Title: Glutarate-semialdehyde dehydrogenase (davD) in Pseudomonas aeruginosa [Q9I6M5]

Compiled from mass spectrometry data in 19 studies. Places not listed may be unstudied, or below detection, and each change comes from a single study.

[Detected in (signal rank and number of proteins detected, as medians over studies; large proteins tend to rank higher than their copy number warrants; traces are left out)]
* cultured cells; #160 of 2300 (13 studies, middle half 100 to 180)
* cultured cells (Pseudomonas aeruginosa with Pseudomonas phage WCHPA-P1); #280 of 3400 (1 study)
* cultured cells (Pseudomonas aeruginosa with Pseudomonas phage phiKZ); #400 of 3000 (2 studies, 170 to 630)
* intracellular in epithelial cells (Pseudomonas aeruginosa with Homo sapiens); #1100 of 4200 (1 study)

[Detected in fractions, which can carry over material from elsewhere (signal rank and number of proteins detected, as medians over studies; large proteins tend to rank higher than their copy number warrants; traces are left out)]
* cultured cells, soluble fraction; #220 of 2200 (1 study)
* cultured cells, extracellular vesicles; #220 of 1800 (1 study)
* cultured cells, membranes; #320 of 3600 (1 study)
* cultured cells, culture medium; #180 of 590 (1 study)

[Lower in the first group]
* analog C01 vs 3O-C12-HSL — extracellular proteins from Pseudomonas aeruginosa PA14 cultures in minimal medium — 7.7× (n=6)
* oxaborole-resistant mutant 7 vs wild type — Pseudomonas aeruginosa cultured in LB medium to early stationary phase — 1.6× (n=4)